## ZEAMMB73_Zm00001d014258 (Alanine aminotransferase5), Zea mays

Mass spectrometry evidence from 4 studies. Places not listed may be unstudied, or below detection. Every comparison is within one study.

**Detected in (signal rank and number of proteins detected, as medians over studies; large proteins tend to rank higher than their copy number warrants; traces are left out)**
* callus [no. 530 of 1400 (1 study)]
* embryo [no. 690 of 1700 (1 study)]
* root [no. 870 of 1700 (2 studies, 570 to 1200)]

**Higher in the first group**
* callus induced from immature embryo (one month) vs immature embryo [callus induced in culture from immature zygotic embryos of maize Tuxpeño VS-535 vs immature zygotic embryos of maize Tuxpeño VS-535]: 1.6-fold (n=3)
* mature embryo vs immature embryo [mature zygotic embryos of maize Tuxpeño VS-535 vs immature zygotic embryos of maize Tuxpeño VS-535]: 1.5-fold (n=3)
* PEG osmotic stress vs control in tolerant line [leaves of popcorn maize seedlings of the osmotic-tolerant inbred line 1824-2]: 3.2-fold (n=3)
* PEG osmotic stress vs control in sensitive line [leaves of popcorn maize seedlings of the osmotic-sensitive inbred line 1877-3]: 4.6-fold (n=3)
* Herbaspirillum seropedicae HRC54 inoculation vs uninoculated [roots of maize seedlings (var. Dekalb 7815) grown in CaCl2 solution]: 2.8-fold (n=3)